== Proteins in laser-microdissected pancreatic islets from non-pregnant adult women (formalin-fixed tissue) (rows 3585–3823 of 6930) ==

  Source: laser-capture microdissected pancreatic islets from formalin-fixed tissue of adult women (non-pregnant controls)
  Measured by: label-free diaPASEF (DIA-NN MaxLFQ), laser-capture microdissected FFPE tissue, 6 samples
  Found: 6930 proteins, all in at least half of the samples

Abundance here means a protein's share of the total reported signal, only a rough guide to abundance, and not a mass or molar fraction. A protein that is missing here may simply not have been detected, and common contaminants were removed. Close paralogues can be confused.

3585. FHL3, Four and a half LIM domains protein 3 [Q13643]: 34 ppm
3586. CPVL, Probable serine carboxypeptidase CPVL [Q9H3G5]: 34 ppm
3587. FBXL15, F-box/LRR-repeat protein 15 [Q9H469]: 34 ppm
3588. MARK2, Serine/threonine-protein kinase MARK2 [Q7KZI7]: 34 ppm
3589. UBFD1, Ubiquitin domain-containing protein UBFD1 [O14562]: 34 ppm
3590. GIPC2, PDZ domain-containing protein GIPC2 [Q8TF65]: 34 ppm
3591. ADO, 2-aminoethanethiol dioxygenase [Q96SZ5]: 34 ppm
3592. TRIM4, E3 ubiquitin-protein ligase TRIM4 [Q9C037]: 34 ppm
3593. ASH2L, Set1/Ash2 histone methyltransferase complex subunit ASH2 [Q9UBL3]: 34 ppm
3594. SPNS1, Protein spinster homolog 1 [Q9H2V7]: 34 ppm
3595. DHX16, Pre-mRNA-splicing factor ATP-dependent RNA helicase DHX16 [O60231]: 34 ppm
3596. TBC1D10A, TBC1 domain family member 10A [Q9BXI6]: 34 ppm
3597. CUL7, Cullin-7 [Q14999]: 34 ppm
3598. CIAPIN1, Anamorsin [Q6FI81]: 34 ppm
3599. CSPG4, Chondroitin sulfate proteoglycan 4 [Q6UVK1]: 34 ppm
3600. QPCTL, Glutaminyl-peptide cyclotransferase-like protein [Q9NXS2]: 34 ppm
3601. RAPH1, Ras-associated and pleckstrin homology domains-containing protein 1 [Q70E73]: 34 ppm
3602. KIF3A, Kinesin-like protein KIF3A [Q9Y496]: 34 ppm
3603. LRWD1, Leucine-rich repeat and WD repeat-containing protein 1 [Q9UFC0]: 34 ppm
3604. MAIP1, m-AAA protease-interacting protein 1, mitochondrial [Q8WWC4]: 34 ppm
3605. MAD1L1, Mitotic spindle assembly checkpoint protein MAD1 [Q9Y6D9]: 34 ppm
3606. DHX38, Pre-mRNA-splicing factor ATP-dependent RNA helicase PRP16 [Q92620]: 34 ppm
3607. TRIP12, E3 ubiquitin-protein ligase TRIP12 [Q14669]: 34 ppm
3608. RCN3, Reticulocalbin-3 [Q96D15]: 34 ppm
3609. CIAO1, Probable cytosolic iron-sulfur protein assembly protein CIAO1 [O76071]: 34 ppm
3610. RCOR3, REST corepressor 3 [Q9P2K3]: 34 ppm
3611. CCNY, Cyclin-Y [Q8ND76]: 34 ppm
3612. FAM120C, Constitutive coactivator of PPAR-gamma-like protein 2 [Q9NX05]: 34 ppm
3613. DDX47, Probable ATP-dependent RNA helicase DDX47 [Q9H0S4]: 34 ppm
3614. PEX5, Peroxisomal targeting signal 1 receptor [P50542]: 34 ppm
3615. SAT2, Thialysine N-epsilon-acetyltransferase [Q96F10]: 34 ppm
3616. SH3PXD2B, SH3 and PX domain-containing protein 2B [A1X283]: 34 ppm
3617. TRIP4, Activating signal cointegrator 1 [Q15650]: 34 ppm
3618. DEPTOR, DEP domain-containing mTOR-interacting protein [Q8TB45]: 34 ppm
3619. HBS1L, HBS1-like protein [Q9Y450]: 34 ppm
3620. MCF2L, Guanine nucleotide exchange factor DBS [O15068]: 34 ppm
3621. MVB12A, Multivesicular body subunit 12A [Q96EY5]: 34 ppm
3622. TTC9C, Tetratricopeptide repeat protein 9C [Q8N5M4]: 34 ppm
3623. CHMP4A, Charged multivesicular body protein 4a [Q9BY43]: 34 ppm
3624. NELFCD, Negative elongation factor C/D [Q8IXH7]: 34 ppm
3625. ENOSF1, Mitochondrial enolase superfamily member 1 [Q7L5Y1]: 34 ppm
3626. DDX27, Probable ATP-dependent RNA helicase DDX27 [Q96GQ7]: 34 ppm
3627. ANKH, Mineralization regulator ANKH [Q9HCJ1]: 34 ppm
3628. PIH1D1, PIH1 domain-containing protein 1 [Q9NWS0]: 34 ppm
3629. STX17, Syntaxin-17 [P56962]: 34 ppm
3630. STAG1, Cohesin subunit SA-1 [Q8WVM7]: 34 ppm
3631. OPTN, Optineurin [Q96CV9]: 34 ppm
3632. HOOK2, Protein Hook homolog 2 [Q96ED9]: 34 ppm
3633. RBMXL1, RNA binding motif protein, X-linked-like-1 [Q96E39]: 34 ppm
3634. TAMM41, Phosphatidate cytidylyltransferase, mitochondrial [Q96BW9]: 34 ppm
3635. PIK3R4, Phosphoinositide 3-kinase regulatory subunit 4 [Q99570]: 34 ppm
3636. RBM15, RNA-binding protein 15 [Q96T37]: 34 ppm
3637. PLEKHA1, Pleckstrin homology domain-containing family A member 1 [Q9HB21]: 34 ppm
3638. P3H1, Prolyl 3-hydroxylase 1 [Q32P28]: 34 ppm
3639. TMEM19, Transmembrane protein 19 [Q96HH6]: 34 ppm
3640. GALE, UDP-glucose 4-epimerase [Q14376]: 34 ppm
3641. SNAP91, Clathrin coat assembly protein AP180 [O60641]: 34 ppm
3642. KANK2, KN motif and ankyrin repeat domain-containing protein 2 [Q63ZY3]: 34 ppm
3643. RABEP2, Rab GTPase-binding effector protein 2 [Q9H5N1]: 34 ppm
3644. GATAD2B, Transcriptional repressor p66-beta [Q8WXI9]: 34 ppm
3645. RPIA, Ribose-5-phosphate isomerase [P49247]: 34 ppm
3646. ENG, Endoglin [P17813]: 34 ppm
3647. LAMTOR2, Ragulator complex protein LAMTOR2 [Q9Y2Q5]: 34 ppm
3648. CDC42EP4, Cdc42 effector protein 4 [Q9H3Q1]: 34 ppm
3649. STRN3, Striatin-3 [Q13033]: 34 ppm
3650. MYCBP2, E3 ubiquitin-protein ligase MYCBP2 [O75592]: 34 ppm
3651. WIPI2, WD repeat domain phosphoinositide-interacting protein 2 [Q9Y4P8]: 34 ppm
3652. ZC3H14, Zinc finger CCCH domain-containing protein 14 [Q6PJT7]: 34 ppm
3653. ALG3, Dol-P-Man:Man(5)GlcNAc(2)-PP-Dol alpha-1,3-mannosyltransferase [Q92685]: 34 ppm
3654. KYAT1, Kynurenine--oxoglutarate transaminase 1 [Q16773]: 34 ppm
3655. B3GNT9, UDP-GlcNAc:betaGal beta-1,3-N-acetylglucosaminyltransferase 9 [Q6UX72]: 34 ppm
3656. WIPF2, WAS/WASL-interacting protein family member 2 [Q8TF74]: 34 ppm
3657. METTL16, RNA N(6)-adenosine-methyltransferase METTL16 [Q86W50]: 34 ppm
3658. NDUFAF4, NADH dehydrogenase [ubiquinone] 1 alpha subcomplex assembly factor 4 [Q9P032]: 34 ppm
3659. STMN2, Stathmin-2 [Q93045]: 34 ppm
3660. SLC25A46, Mitochondrial outer membrane protein SLC25A46 [Q96AG3]: 33 ppm
3661. SLC39A7, Zinc transporter SLC39A7 [Q92504]: 33 ppm
3662. TAOK1, Serine/threonine-protein kinase TAO1 [Q7L7X3]: 33 ppm
3663. FNTB, Protein farnesyltransferase subunit beta [P49356]: 33 ppm
3664. SENP8, Sentrin-specific protease 8 [Q96LD8]: 33 ppm
3665. PPM1H, Protein phosphatase 1H [Q9ULR3]: 33 ppm
3666. SIK3, Serine/threonine-protein kinase SIK3 [Q9Y2K2]: 33 ppm
3667. AKAIN1, A-kinase anchor protein inhibitor 1 [P0CW23]: 33 ppm
3668. RAB24, Ras-related protein Rab-24 [Q969Q5]: 33 ppm
3669. MGMT, Methylated-DNA--protein-cysteine methyltransferase [P16455]: 33 ppm
3670. PLXNA2, Plexin-A2 [O75051]: 33 ppm
3671. NEU1, Sialidase-1 [Q99519]: 33 ppm
3672. PWP2, Periodic tryptophan protein 2 homolog [Q15269]: 33 ppm
3673. STAM, Signal transducing adapter molecule 1 [Q92783]: 33 ppm
3674. CDK6, Cyclin-dependent kinase 6 [Q00534]: 33 ppm
3675. PAF1, RNA polymerase II-associated factor 1 homolog [Q8N7H5]: 33 ppm
3676. CC2D1B, Coiled-coil and C2 domain-containing protein 1B [Q5T0F9]: 33 ppm
3677. EXOC3L2, Exocyst complex component 3-like protein 2 [Q2M3D2]: 33 ppm
3678. ABCF2, ATP-binding cassette sub-family F member 2 [Q9UG63]: 33 ppm
3679. SH3GL1, Endophilin-A2 [Q99961]: 33 ppm
3680. LARP4B, La-related protein 4B [Q92615]: 33 ppm
3681. SLC41A3, Solute carrier family 41 member 3 [Q96GZ6]: 33 ppm
3682. TAOK3, Serine/threonine-protein kinase TAO3 [Q9H2K8]: 33 ppm
3683. CHMP4C, Charged multivesicular body protein 4c [Q96CF2]: 33 ppm
3684. TDP2, Tyrosyl-DNA phosphodiesterase 2 [O95551]: 33 ppm
3685. BHLHA15, Class A basic helix-loop-helix protein 15 [Q7RTS1]: 33 ppm, found in 5 of 6
3686. ZC3H11A, Zinc finger CCCH domain-containing protein 11A [O75152]: 33 ppm
3687. WTAP, Pre-mRNA-splicing regulator WTAP [Q15007]: 33 ppm
3688. PKP4, Plakophilin-4 [Q99569]: 33 ppm
3689. SETMAR, Histone-lysine N-methyltransferase SETMAR [Q53H47]: 33 ppm
3690. MRGBP, MRG/MORF4L-binding protein [Q9NV56]: 33 ppm
3691. XAB2, Pre-mRNA-splicing factor SYF1 [Q9HCS7]: 33 ppm
3692. ARHGAP12, Rho GTPase-activating protein 12 [Q8IWW6]: 33 ppm
3693. GFM2, Ribosome-releasing factor 2, mitochondrial [Q969S9]: 33 ppm
3694. RXRB, Retinoic acid receptor RXR-beta [P28702]: 33 ppm
3695. PITPNC1, Cytoplasmic phosphatidylinositol transfer protein 1 [Q9UKF7]: 33 ppm
3696. FMR1, Fragile X messenger ribonucleoprotein 1 [Q06787]: 33 ppm
3697. GRN, Progranulin [P28799]: 33 ppm
3698. PEX19, Peroxisomal biogenesis factor 19 [P40855]: 33 ppm
3699. MTFR1L, Mitochondrial fission regulator 1-like [Q9H019]: 33 ppm
3700. PDCD11, Protein RRP5 homolog [Q14690]: 33 ppm
3701. DDB2, DNA damage-binding protein 2 [Q92466]: 33 ppm
3702. SPG7, Mitochondrial inner membrane m-AAA protease component paraplegin [Q9UQ90]: 33 ppm
3703. OARD1, ADP-ribose glycohydrolase OARD1 [Q9Y530]: 33 ppm
3704. AHCTF1, Protein ELYS [Q8WYP5]: 33 ppm
3705. POLR2G, DNA-directed RNA polymerase II subunit RPB7 [P62487]: 33 ppm
3706. STX4, Syntaxin-4 [Q12846]: 33 ppm
3707. BRD4, Bromodomain-containing protein 4 [O60885]: 33 ppm
3708. TTC7B, Tetratricopeptide repeat protein 7B [Q86TV6]: 33 ppm
3709. TFIP11, Tuftelin-interacting protein 11 [Q9UBB9]: 33 ppm
3710. PATZ1, POZ-, AT hook-, and zinc finger-containing protein 1 [Q9HBE1]: 33 ppm
3711. NKX2-2, Homeobox protein Nkx-2.2 [O95096]: 33 ppm
3712. C7, Complement component C7 [P10643]: 33 ppm
3713. KCMF1, E3 ubiquitin-protein ligase KCMF1 [Q9P0J7]: 33 ppm
3714. TMEM165, Putative divalent cation/proton antiporter TMEM165 [Q9HC07]: 33 ppm
3715. TBCE, Tubulin-specific chaperone E [Q15813]: 33 ppm
3716. RMDN1, Regulator of microtubule dynamics protein 1 [Q96DB5]: 33 ppm
3717. ZC3HAV1L, Zinc finger CCCH-type antiviral protein 1-like [Q96H79]: 33 ppm
3718. RFC4, Replication factor C subunit 4 [P35249]: 33 ppm
3719. KCTD21, BTB/POZ domain-containing protein KCTD21 [Q4G0X4]: 33 ppm
3720. SNAP29, Synaptosomal-associated protein 29 [O95721]: 33 ppm
3721. CYGB, Cytoglobin [Q8WWM9]: 33 ppm
3722. TFB2M, Dimethyladenosine transferase 2, mitochondrial [Q9H5Q4]: 33 ppm
3723. PHF6, PHD finger protein 6 [Q8IWS0]: 33 ppm
3724. SEMA4B, Semaphorin-4B [Q9NPR2]: 33 ppm
3725. MRPL2, Large ribosomal subunit protein uL2m [Q5T653]: 33 ppm
3726. VTI1A, Vesicle transport through interaction with t-SNAREs homolog 1A [Q96AJ9]: 33 ppm
3727. UQCC1, Ubiquinol-cytochrome c reductase complex assembly factor 1 [Q9NVA1]: 33 ppm
3728. NUP35, Nucleoporin NUP35 [Q8NFH5]: 33 ppm
3729. TRIQK, Triple QxxK/R motif-containing protein [Q629K1]: 33 ppm
3730. PGP, Glycerol-3-phosphate phosphatase [A6NDG6]: 33 ppm
3731. ARRB1, Beta-arrestin-1 [P49407]: 32 ppm
3732. PIGO, GPI ethanolamine phosphate transferase 3, catalytic subunit [Q8TEQ8]: 32 ppm
3733. TPRKB, EKC/KEOPS complex subunit TPRKB [Q9Y3C4]: 32 ppm
3734. ITSN2, Intersectin-2 [Q9NZM3]: 32 ppm
3735. STING1, Stimulator of interferon genes protein [Q86WV6]: 32 ppm
3736. RNF214, RING finger protein 214 [Q8ND24]: 32 ppm
3737. BORCS7, BLOC-1-related complex subunit 7 [Q96B45]: 32 ppm
3738. SLC4A10, Sodium-driven chloride bicarbonate exchanger [Q6U841]: 32 ppm
3739. CAP2, Adenylyl cyclase-associated protein 2 [P40123]: 32 ppm
3740. PPP2R5A, Serine/threonine-protein phosphatase 2A 56 kDa regulatory subunit alpha isoform [Q15172]: 32 ppm
3741. DDX18, ATP-dependent RNA helicase DDX18 [Q9NVP1]: 32 ppm
3742. SHOC2, Leucine-rich repeat protein SHOC-2 [Q9UQ13]: 32 ppm
3743. UBXN7, UBX domain-containing protein 7 [O94888]: 32 ppm
3744. XPO5, Exportin-5 [Q9HAV4]: 32 ppm
3745. MAP2K3, Dual specificity mitogen-activated protein kinase kinase 3 [P46734]: 32 ppm
3746. CALCOCO2, Calcium-binding and coiled-coil domain-containing protein 2 [Q13137]: 32 ppm
3747. PI4KB, Phosphatidylinositol 4-kinase beta [Q9UBF8]: 32 ppm
3748. LGALS2, Galectin-2 [P05162]: 32 ppm, found in 5 of 6
3749. RBPMS, RNA-binding protein with multiple splicing [Q93062]: 32 ppm
3750. TRMT5, tRNA (guanine(37)-N(1))-methyltransferase [Q32P41]: 32 ppm
3751. RNASET2, Ribonuclease T2 [O00584]: 32 ppm
3752. RELA, Transcription factor p65 [Q04206]: 32 ppm
3753. BSCL2, Seipin [Q96G97]: 32 ppm
3754. ECE1, Endothelin-converting enzyme 1 [P42892]: 32 ppm
3755. FOCAD, Focadhesin [Q5VW36]: 32 ppm
3756. SLC35F6, Solute carrier family 35 member F6 [Q8N357]: 32 ppm
3757. UBE2H, Ubiquitin-conjugating enzyme E2 H [P62256]: 32 ppm
3758. LSM12, Protein LSM12 [Q3MHD2]: 32 ppm
3759. SERPINF1, Pigment epithelium-derived factor [P36955]: 32 ppm
3760. ZW10, Centromere/kinetochore protein zw10 homolog [O43264]: 32 ppm
3761. TOR2A, Torsin-2A [Q5JU69]: 32 ppm
3762. MYOF, Myoferlin [Q9NZM1]: 32 ppm
3763. NEK4, Serine/threonine-protein kinase Nek4 [P51957]: 32 ppm
3764. CYB5R4, Cytochrome b5 reductase 4 [Q7L1T6]: 32 ppm
3765. RCN2, Reticulocalbin-2 [Q14257]: 32 ppm
3766. ZNRF2, E3 ubiquitin-protein ligase ZNRF2 [Q8NHG8]: 32 ppm
3767. CDC40, Pre-mRNA-processing factor 17 [O60508]: 32 ppm
3768. MFGE8, Lactadherin [Q08431]: 32 ppm
3769. INPP4A, Inositol polyphosphate-4-phosphatase type I A [Q96PE3]: 32 ppm
3770. GIPC1, PDZ domain-containing protein GIPC1 [O14908]: 32 ppm
3771. TMF1, TATA element modulatory factor [P82094]: 32 ppm
3772. CUL4A, Cullin-4A [Q13619]: 32 ppm
3773. CNOT9, CCR4-NOT transcription complex subunit 9 [Q92600]: 32 ppm
3774. COQ7, NADPH-dependent 3-demethoxyubiquinone 3-hydroxylase, mitochondrial [Q99807]: 32 ppm
3775. MEF2D, Myocyte-specific enhancer factor 2D [Q14814]: 32 ppm
3776. SLC4A1AP, Kanadaptin [Q9BWU0]: 32 ppm
3777. CTBS, Di-N-acetylchitobiase [Q01459]: 32 ppm
3778. TOR1AIP2, Torsin-1A-interacting protein 2 [Q8NFQ8]: 32 ppm
3779. MPP2, MAGUK p55 subfamily member 2 [Q14168]: 32 ppm
3780. PPP1R2, Protein phosphatase inhibitor 2 [P41236]: 32 ppm
3781. SGSM1, Small G protein signaling modulator 1 [Q2NKQ1]: 32 ppm
3782. MAPT, Microtubule-associated protein tau [P10636]: 32 ppm
3783. MGAT2, Alpha-1,6-mannosyl-glycoprotein 2-beta-N-acetylglucosaminyltransferase [Q10469]: 32 ppm
3784. ASB9, Ankyrin repeat and SOCS box protein 9 [Q96DX5]: 32 ppm
3785. INTS10, Integrator complex subunit 10 [Q9NVR2]: 32 ppm
3786. LSG1, Large subunit GTPase 1 homolog [Q9H089]: 32 ppm
3787. SERPINI1, Neuroserpin [Q99574]: 32 ppm
3788. EIF4G3, Eukaryotic translation initiation factor 4 gamma 3 [O43432]: 32 ppm
3789. TBC1D10B, TBC1 domain family member 10B [Q4KMP7]: 32 ppm
3790. MRPL16, Large ribosomal subunit protein uL16m [Q9NX20]: 32 ppm
3791. NF1, Neurofibromin [P21359]: 32 ppm
3792. SHPK, Sedoheptulokinase [Q9UHJ6]: 32 ppm
3793. RPS6KA4, Ribosomal protein S6 kinase alpha-4 [O75676]: 32 ppm
3794. HYCC1, Hyccin [Q9BYI3]: 32 ppm
3795. RRS1, Ribosome biogenesis regulatory protein homolog [Q15050]: 32 ppm
3796. ITIH2, Inter-alpha-trypsin inhibitor heavy chain H2 [P19823]: 32 ppm
3797. GGA1, ADP-ribosylation factor-binding protein GGA1 [Q9UJY5]: 32 ppm
3798. FBXO7, F-box only protein 7 [Q9Y3I1]: 32 ppm
3799. VIPAS39, Spermatogenesis-defective protein 39 homolog [Q9H9C1]: 32 ppm
3800. RALGAPB, Ral GTPase-activating protein subunit beta [Q86X10]: 32 ppm
3801. LRATD2, Protein LRATD2 [Q96KN1]: 31 ppm
3802. CWF19L1, CWF19-like protein 1 [Q69YN2]: 31 ppm
3803. DDX54, ATP-dependent RNA helicase DDX54 [Q8TDD1]: 31 ppm
3804. CGGBP1, CGG triplet repeat-binding protein 1 [Q9UFW8]: 31 ppm
3805. TLN2, Talin-2 [Q9Y4G6]: 31 ppm
3806. APCS, Serum amyloid P-component [P02743]: 31 ppm
3807. AAAS, Aladin [Q9NRG9]: 31 ppm
3808. NR0B1, Nuclear receptor subfamily 0 group B member 1 [P51843]: 31 ppm
3809. BIN1, Myc box-dependent-interacting protein 1 [O00499]: 31 ppm
3810. PAK1, Serine/threonine-protein kinase PAK 1 [Q13153]: 31 ppm
3811. CUTC, Copper homeostasis protein cutC homolog [Q9NTM9]: 31 ppm
3812. GATB, Glutamyl-tRNA(Gln) amidotransferase subunit B, mitochondrial [O75879]: 31 ppm
3813. GPR89A/GPR89B, Golgi pH regulator A [B7ZAQ6]: 31 ppm
3814. FBXL18, F-box/LRR-repeat protein 18 [Q96ME1]: 31 ppm
3815. RPL37, Large ribosomal subunit protein eL37 [P61927]: 31 ppm
3816. S100A10, Protein S100-A10 [P60903]: 31 ppm
3817. CETN2, Centrin-2 [P41208]: 31 ppm
3818. GGACT, Gamma-glutamylaminecyclotransferase [Q9BVM4]: 31 ppm
3819. GLT8D1, Glycosyltransferase 8 domain-containing protein 1 [Q68CQ7]: 31 ppm
3820. LRRC40, Leucine-rich repeat-containing protein 40 [Q9H9A6]: 31 ppm
3821. RAP1BL/RAP1B, Ras-related protein Rap-1b-like protein [A6NIZ1]: 31 ppm
3822. HAPLN4, Hyaluronan and proteoglycan link protein 4 [Q86UW8]: 31 ppm
3823. FOXRED1, FAD-dependent oxidoreductase domain-containing protein 1 [Q96CU9]: 31 ppm